Mus musculus Exosome complex component MTR3 (Exosc6) [Q8BTW3]

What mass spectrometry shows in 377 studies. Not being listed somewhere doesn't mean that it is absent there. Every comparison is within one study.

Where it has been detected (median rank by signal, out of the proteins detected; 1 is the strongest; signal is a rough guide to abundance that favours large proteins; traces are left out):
- cancer-associated fibroblasts; rank 290 of 5500 (1 study)
- induced regulatory T cells; rank 620 of 3800 (1 study)
- marginal zone B cells; rank 910 of 4900 (1 study)
- splenic marginal zone B cells; rank 920 of 4900 (1 study)
- CGR8 cells; rank 1000 of 6000 (1 study)
- Hepa 1-6 cells; rank 1300 of 6100 (2 studies, 1100 to 1400)
- fetal liver HSPCs; rank 1000 of 3800 (1 study)
- pancreatic cancer organoids; rank 1200 of 5100 (1 study)
- activated CD4+ T cells; rank 1100 of 4600 (2 studies, 760 to 1500)
- J774A.1 cells; rank 1300 of 5900 (1 study)
- CD4+ T cells; rank 1400 of 6600 (8 studies, middle half 1300 to 1500)
- peritoneal macrophages; rank 1400 of 6800 (1 study)
- CD8+ T cells; rank 1500 of 6500 (14 studies, middle half 1200 to 2100)
- Neuro-2a cells; rank 1600 of 6900 (3 studies, 1000 to 2000)
- T cells; rank 1500 of 6100 (3 studies, 1500 to 2100)
- neuroblastoma tumor; rank 1700 of 8200 (2 studies, 1700 to 1800)
- BV-2 cells; rank 1500 of 6200 (3 studies, 1100 to 1900)
- mIMCD-3 cells; rank 1400 of 5100 (2 studies, 1100 to 1600)
- small cell lung cancer cells; rank 1500 of 5700 (1 study)
- NSC-34 cells; rank 1600 of 6300 (1 study)
- B cells; rank 1600 of 6000 (3 studies, 1400 to 3400)
- γδT17 cells; rank 1600 of 6100 (1 study)
- thymus; rank 1800 of 7900 (2 studies, 1600 to 2100)
- posterior presomitic mesoderm; rank 1800 of 7400 (1 study)
- RAW264.7 cells; rank 1600 of 5300 (3 studies, 1500 to 1800)
- hepatoma cells; rank 2000 of 8600 (1 study)
- immortalized bone marrow-derived macrophages; rank 1500 of 4400 (5 studies, 940 to 2700)
- spleen B cells; rank 1700 of 5900 (2 studies, 1400 to 2000)
- kidney medullary cells; rank 1500 of 4200 (1 study)
- naive CD4+ T cells; rank 1400 of 3800 (3 studies, 1400 to 2300)
- BMA3.1A7 cells; rank 1700 of 5500 (1 study)
- spleen T cells; rank 1300 of 3300 (1 study)
- mammary tumor cells; rank 1200 of 2700 (1 study)
- somites; rank 2000 of 7500 (1 study)
- naive CD8+ T cells; rank 1600 of 4700 (2 studies, 1200 to 2100)
- anterior presomitic mesoderm; rank 2100 of 7500 (1 study)
- leukemia stem cells; rank 1900 of 6100 (2 studies, 1800 to 1900)
- pancreatic cancer cells; rank 2000 of 7100 (1 study)
- peritoneal exudate cells; rank 1700 of 4700 (1 study)
- N9 microglia; rank 1900 of 6300 (1 study)
- cytotoxic T cells; rank 2000 of 6600 (5 studies, 1600 to 2400)
- head; rank 1900 of 5800 (1 study)
- granulosa cells; rank 1400 of 3200 (1 study)
- Pfa1 embryonic fibroblasts; rank 1100 of 1900 (1 study)
- pre-B cells; rank 1400 of 3000 (2 studies, 1300 to 1500)
- inhibitory forebrain neurons; rank 1500 of 3800 (1 study)
- activated B cells; rank 2200 of 7800 (2 studies, 1700 to 2700)
- splenic CD4+ T cells; rank 1000 of 1700 (1 study)
- primary myoblasts; rank 1800 of 5000 (2 studies, 1800 to 1900)
- natural killer cells; rank 1800 of 4600 (2 studies, 1200 to 2300)
- splenic red pulp macrophages; rank 2200 of 6400 (1 study)
- pancreatic epithelial cells; rank 2000 of 5400 (1 study)
- blood progenitor cells; rank 2500 of 8300 (1 study)
- C2C12 myotubes; rank 2000 of 5300 (2 studies, 1600 to 2400)
- ileum; rank 2100 of 6100 (1 study)
- cultured microglia; rank 2300 of 7000 (1 study)
- spermatogonia; rank 2100 of 5900 (2 studies, 1500 to 2700)
- MEF cells; rank 2000 of 5100 (1 study)
- intestine; rank 2500 of 7800 (2 studies, 2400 to 2500)
- spleen; rank 2500 of 7800 (8 studies, middle half 2300 to 3000)
- MH22a cells; rank 2200 of 6300 (1 study)
- pluripotent stem cells; rank 2400 of 7000 (1 study)
- CLU177 cells; rank 1800 of 4100 (1 study)
- peritoneal mast cells; rank 2000 of 4700 (1 study)
- distal colon; rank 2200 of 6000 (1 study)
- Ba/F3 cells; rank 2100 of 5300 (2 studies, 1900 to 2300)
- spinal cord; rank 2400 of 6900 (1 study)
- LLC cells; rank 2200 of 5500 (1 study)
- embryonic fibroblasts; rank 2300 of 6400 (21 studies, middle half 1800 to 2800)
- intestinal epithelial cells; rank 2500 of 7300 (1 study)
- mast cells; rank 2400 of 6600 (1 study)
- retinal progenitor cells; rank 2000 of 4700 (1 study)
- embryo; rank 2200 of 5400 (2 studies, 1900 to 2400)
- cardiac outflow tract; rank 2400 of 6200 (1 study)
- neural stem cells; rank 1900 of 4000 (3 studies, 1800 to 2500)
- hepatocytes; rank 2500 of 6600 (3 studies, 2200 to 4800)
- Hoxb8 progenitor cells; rank 2100 of 4800 (1 study)
- hematopoietic progenitor cells; rank 2500 of 6600 (1 study)
- AML12 cells; rank 2000 of 4100 (3 studies, 1500 to 2900)
- skin fibroblasts; rank 2300 of 5400 (1 study)
- intestinal organoids; rank 2300 of 5300 (2 studies, 2000 to 2500)
- colon (Mus musculus with Citrobacter rodentium); rank 2200 of 4700 (1 study)
- T-cell blasts; rank 2000 of 4100 (1 study)
- LM3 cells; rank 2400 of 5800 (1 study)
- microglia; rank 2500 of 6300 (7 studies, 690 to 4300)
- embryonic stem cells; rank 2300 of 5000 (21 studies, middle half 1500 to 2800)
- proximal colon; rank 2500 of 5900 (1 study)
- preMegE bone marrow progenitors; rank 2100 of 4200 (1 study)
- immortalized macrophages; rank 1900 of 3400 (2 studies, 1100 to 2700)
- spinal cord stem cell cultures; rank 2300 of 4900 (1 study)
- IMG microglial cells; rank 2900 of 7700 (2 studies, 2300 to 3500)
- preCFU-E bone marrow progenitors; rank 2200 of 4400 (1 study)
- Th2 cells; rank 2800 of 7200 (2 studies, 2700 to 3000)
- macrophages; rank 2500 of 5500 (2 studies, 2100 to 2900)
- primary neurons; rank 3300 of 9200 (1 study)
- retina; rank 2600 of 5800 (7 studies, 1500 to 4300)
- midbrain; rank 2500 of 5100 (1 study)
- bone marrow pro/pre-B cells; rank 2200 of 4200 (1 study)
- small intestine; rank 2900 of 6900 (1 study)
- E0771 cells; rank 2700 of 6000 (1 study)
- glomerulus; rank 2700 of 6200 (4 studies, 2400 to 3000)
- reticulocytes; rank 1700 of 2500 (1 study)
- embryonic cerebral cortex; rank 2700 of 6200 (2 studies, 2600 to 2900)
- lung neutrophils; rank 2200 of 4000 (2 studies, 2200 to 2300)
- pancreatic islets; rank 3200 of 8400 (3 studies, 3000 to 4000)
- intestinal crypts; rank 2200 of 4100 (1 study)
- muscle stem cells; rank 2700 of 5900 (2 studies, 2300 to 3100)
- NCU10K cells; rank 2100 of 3600 (1 study)
- astrocytes; rank 2900 of 6800 (2 studies, 1900 to 3900)
- gastruloids; rank 2500 of 5000 (1 study)
- oocytes; rank 2200 of 3700 (3 studies, 1200 to 2500)
- activated splenocytes; rank 2600 of 5000 (1 study)
- RAW264.7 cells (Mus musculus with Streptococcus suis); rank 1900 of 2800 (1 study)
- Pfa1 cells; rank 2300 of 4100 (1 study)
- Paneth cells (Mus musculus with Salmonella enterica); rank 2500 of 4600 (1 study)
- bone marrow-derived macrophages; rank 2900 of 6300 (6 studies, 2200 to 3700)
- NIH-3T3 cells; rank 2900 of 6200 (4 studies, 2600 to 3700)
- KPK cells; rank 2200 of 3700 (1 study)
- ovary; rank 3000 of 6900 (2 studies, 2900 to 3200)
- fibroblasts; rank 2900 of 6400 (2 studies, 2000 to 3900)
- Th17 cells; rank 2500 of 4600 (2 studies, 2200 to 2800)
- C2C12 cells; rank 2900 of 6100 (2 studies, 2200 to 3600)
- lymph node T cells; rank 3100 of 7000 (1 study)
- GT1-7 cells; rank 2200 of 3700 (1 study)
- Paneth cells; rank 2500 of 4600 (1 study)
- spermatocytes; rank 3100 of 7000 (1 study)
- testis; rank 3400 of 8400 (3 studies, 3400 to 5400)
- bEnd.3 cells; rank 2700 of 5300 (2 studies, 2300 to 3100)
- colon epithelium (Mus musculus with Citrobacter rodentium); rank 3000 of 6300 (1 study)
- blastocyst; rank 2500 of 4400 (3 studies, 2300 to 2800)
- forebrain excitatory neurons; rank 2600 of 4700 (1 study)
- cortical GFP-negative cells; rank 2400 of 3900 (2 studies, 2000 to 2800)
- cortical neurons; rank 3000 of 6000 (5 studies, 2100 to 3700)
- neocortex; rank 2800 of 5100 (1 study)
- subcutaneous adipose tissue; rank 3100 of 6200 (2 studies, 1700 to 4400)
- osteoclasts; rank 2300 of 3400 (1 study)
- brain endothelial cells; rank 2900 of 5500 (1 study)
- skeletal muscle; rank 3100 of 6500 (3 studies, 2300 to 5000)
- kidney glomerulus; rank 3600 of 8800 (1 study)
- colon epithelial cells; rank 3000 of 5800 (4 studies, 2200 to 4600)
- colon; rank 3700 of 8800 (3 studies, 2600 to 3900)
- late 1-cell embryo; rank 2800 of 5200 (2 studies, 2600 to 3100)
- morula; rank 2600 of 4300 (2 studies, 2100 to 3000)
- small intestine epithelium; rank 2700 of 4900 (1 study)
- Y1 cells; rank 2300 of 3400 (1 study)
- MutuDC cells; rank 3200 of 6400 (1 study)
- lung tumor; rank 2800 of 5000 (2 studies)
- pancreas; rank 3500 of 7400 (2 studies, 3300 to 3600)
- AML cells; rank 3000 of 5600 (1 study)
- stomach; rank 3600 of 8000 (2 studies)
- cortical cultures (Mus musculus with Human alphaherpesvirus 1); rank 2600 of 4100 (1 study)
- paw skin; rank 3400 of 6900 (2 studies, 2900 to 3800)
- MII oocytes; rank 2900 of 5200 (2 studies, 2700 to 3200)
- lung; rank 3200 of 6300 (9 studies, middle half 3000 to 4300)
- cortical cultures; rank 2700 of 4200 (1 study)
- late 2-cell embryo; rank 3000 of 5200 (2 studies, 2800 to 3100)
- spinal cord macrophages; rank 3800 of 8400 (1 study)
- neural retina; rank 3200 of 6200 (2 studies, 3100 to 3400)
- bone marrow inflammatory monocytes; rank 3400 of 6700 (1 study)
- B16 cells; rank 3100 of 5600 (1 study)
- kidney tubules; rank 3400 of 6600 (1 study)
- kidney; rank 3400 of 6600 (12 studies, middle half 2900 to 4000)
- pelvis; rank 3300 of 6100 (1 study)
- femur; rank 3300 of 6200 (1 study)
- cecum; rank 2700 of 4200 (1 study)
- gonadal white adipocytes; rank 3700 of 7600 (1 study)
- tenocytes; rank 3300 of 6200 (1 study)
- preosteoclasts; rank 3100 of 5600 (1 study)
- cortical neurons (Mus musculus with West Nile virus); rank 2900 of 4800 (1 study)
- liver; rank 3300 of 6100 (38 studies, middle half 2900 to 3700)
- bone marrow monocytes; rank 2800 of 4100 (1 study)
- forearm bone; rank 3500 of 6400 (1 study)
- subcutaneous white adipose tissue; rank 3600 of 6900 (2 studies, 3200 to 4000)
- round spermatids; rank 3400 of 6100 (2 studies, 3300 to 3600)
- spinal cord neural stem cells; rank 3300 of 5400 (1 study)
- ML-1 cells; rank 3800 of 7000 (1 study)
- calvarial osteoblasts; rank 3100 of 4800 (1 study)
- visceral adipose tissue; rank 3600 of 6300 (2 studies, 2600 to 4500)
- dorsal root ganglion; rank 4400 of 8800 (2 studies, 4200 to 4500)
- striatum; rank 3900 of 7000 (2 studies, 2600 to 5200)
- heart; rank 3400 of 5200 (4 studies, 2600 to 3800)
- cortical astrocytes; rank 3800 of 6500 (1 study)
- MIN6 cells; rank 4300 of 8300 (1 study)
- lung fibroblasts; rank 4000 of 7100 (1 study)
- forebrain; rank 4200 of 7600 (1 study)
- thoracic aorta; rank 4400 of 7900 (1 study)
- liver sinusoidal endothelial cells; rank 4000 of 6500 (1 study)
- brown adipose tissue; rank 4100 of 7000 (2 studies, 3500 to 4700)
- cerebral cortex; rank 4300 of 7000 (3 studies, 4300 to 6000)
- B16-F10 cells; rank 4500 of 7400 (1 study)
- hippocampal neurons; rank 4700 of 8000 (1 study)
- sciatic nerve; rank 4500 of 7000 (3 studies, 4400 to 4900)
- cerebellum; rank 4400 of 6900 (3 studies, 3200 to 4700)
- brain; rank 4600 of 6900 (7 studies, 1700 to 6100)
- hippocampus; rank 4500 of 6600 (3 studies, 3200 to 4600)
- glomeruli; rank 5700 of 9700 (1 study)
- embryo head; rank 5200 of 7400 (1 study)
- mammary xenograft tumor (Homo sapiens with Mus musculus); rank 5800 of 8300 (1 study)

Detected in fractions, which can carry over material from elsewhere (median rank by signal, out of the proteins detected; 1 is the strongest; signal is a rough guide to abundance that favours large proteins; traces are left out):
- embryonic stem cells, acid-extracted histones; rank 160 of 720 (2 studies, 65 to 260)
- stem cells, chromatin; rank 790 of 4300 (1 study)
- pluripotent stem cells, chromatin; rank 1000 of 5600 (1 study)
- embryonic stem cells, nucleus; rank 1000 of 5400 (2 studies, 860 to 1200)
- embryonic stem cells, chromatin; rank 1100 of 6100 (2 studies, 380 to 1800)
- C2C12 cells, nucleus; rank 1200 of 5800 (1 study)
- bone marrow, cytoplasm; rank 2000 of 7300 (1 study)

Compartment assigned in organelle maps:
- nucleus; liver
- cytosol; RAW264.7 cells

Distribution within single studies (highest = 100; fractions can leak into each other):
- blastocyst 100, morula 66, late 1-cell embryo 63, 4-cell embryo 62, down to 8-cell embryo 49
- microglia 100, BV-2 cells 20, cultured microglia 14
- fractions of neural stem cells: nucleus 100, cytosol 61, whole 46
- fractions of 4T1 cells: large extracellular vesicles 100, 2800 g pellet 84, small extracellular vesicles 61, blebbisomes 43, down to motile vesicles 31

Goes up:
- bone marrow-derived macrophages from mice | LPS (24 h) vs untreated, wild type | 3.3× (n=3)
- brown adipose tissue of adult male C57BL/6J mice | diet-induced obesity (high-fat diet) vs normal chow control | 2× (n=6)
- mouse embryonic fibroblasts and early iPSC colonies during reprogramming with Yamanaka factors | day 3 vs day 0 of reprogramming, wild-type | 1.6× (n=3)
- heart tissue of mice | heterozygous Chchd10 mutant knock-in vs wild type | 1.6× (n=4)
- immortalized mouse macrophages (wild type) | LPS (6 h) vs untreated | 1.9× (n=3)
- immortalized mouse macrophages (wild type) | LPS (24 h) vs untreated | 1.6× (n=3)
- immortalized mouse macrophages with CRISPR MARCKS knockout | LPS (6 h) vs untreated, in MARCKS knockout cells | 2.3× (n=3)
- immortalized mouse macrophages with CRISPR MARCKS knockout | LPS (24 h) vs untreated, in MARCKS knockout cells | 2× (n=3)
- liver of mice | liver-specific Lonp1 knockout vs wild type | 1.6× (n=3)
- cytoplasmic fraction of livers from 3-month-old C57BL/6 mice | hepatocyte-specific Atg7 knockout vs control | 1.8×

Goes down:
- membrane fraction of bone marrow cells from INR leukemic mice co-cultured with bone marrow endothelial cells | Compound 27 Elovl1 inhibitor (7 days) vs vehicle | 3.7× (n=3)
- brain of C57BL/6J mice | 4 weeks vs 1 week of age | 2.1× (n=9)
- EpCAM+ colonic epithelial cells sorted from distal colon of C57BL/6 mice | C. rodentium-attached vs non-attached cells, CRM12 infection at 6 dpi | 1.4× (n=3)
- neutrophils differentiated from mouse Hoxb8 cells for 4 days vs mouse Hoxb8 cell-derived progenitors, before differentiation | day 4 neutrophils vs day 0 progenitors, control cells | 3.1× (n=3)
- immortalized bone-marrow-derived macrophages from mice | Pam3CSK4 priming then transfected Kdo2-lipid A vs untreated | 1.6× (n=3)
- kidney of C57BL/6J mice | 4 weeks vs 1 week of age | 1.6× (n=10)
- mouse kidney medullary (KM) cells | ethanol vs untreated, in wild-type cells | 1.9× (n=3)
- mouse kidney medullary (KM) cells | ethanol vs untreated, in Bbs4 knockout cells | 1.7× (n=3)
- macrophages differentiated in culture from mouse Hoxb8 progenitors with M-CSF | LPS (100 ng/ml, 24 h) vs untrained | quantified only in untrained (n=4)
- oocytes isolated from mouse ovaries | postnatal day 5 vs day 2 | 2.3× (n=6)
- flow-sorted splenic CD4+ T cells from Plasmodium chabaudi-infected mice at day 6 of infection | activated (CD11a-positive) vs control (CD11a-negative) CD4+ T cells, in P2rx7 knockout mice | 1.6× (n=3)

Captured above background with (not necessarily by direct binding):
- streptavidin pull-downs from mouse embryonic stem cells | mTurbo-RBM7 (10 min biotin) vs untagged cells (10 min biotin) | quantified only in RBM7 10 min (n=3)
- anti-GFP pull-downs from liver of Dis3l-GFP knock-in mice and wild-type mice | DIS3L-GFP pull-down vs wild-type mock pull-down | quantified only in Liver DIS3L-GFP (n=2)
- anti-EED pull-downs from mouse trophoblast stem cells | EED pull-down from wild-type vs Eed knockout cells | 2.3× (n=3)

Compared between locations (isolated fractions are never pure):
- extracellular vesicles from mouse 4T1 breast cancer cells | MoVes vs large EVs | 3.7× lower (n=3)
- Mus musculus | liver vs brain | 1.6× higher (n=2)
- mouse neural stem cells | nucleus vs whole cell input | 2.1× higher (n=4)
- mouse neural stem cells | nucleus vs cytosol | 1.6× higher (n=4)
- Mus musculus T-cell blasts | TIS vs parental cell lysate | quantified only in CD4 T cells (n=3)
- Mus musculus T-cell blasts | exosomes vs parental cell lysate | 5.1× lower (n=3)

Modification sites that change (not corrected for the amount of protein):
- Y40 phosphotyrosine (Q8BTW3): mouse NMuMG mammary epithelial cells stably expressing the indicated construct | Fgfr2 lacking exon 18 vs full-length Fgfr2 | 1.6× lower (n=3)